Title: LOC100803796 (Eukaryotic translation initiation factor 3 subunit A) in Glycine max

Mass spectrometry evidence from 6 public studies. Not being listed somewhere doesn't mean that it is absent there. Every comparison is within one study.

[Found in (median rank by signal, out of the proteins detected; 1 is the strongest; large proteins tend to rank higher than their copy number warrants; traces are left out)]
- root | no. 400 of 5500 (1 study)
- radicle | no. 490 of 3100 (1 study)
- tofu | no. 470 of 1300 (1 study)
- seed | no. 820 of 3500 (1 study)
- leaf | no. 1100 of 4500 (2 studies, 980 to 1200)
- miso (microbial community with Glycine max) | no. 640 of 1200 (1 study)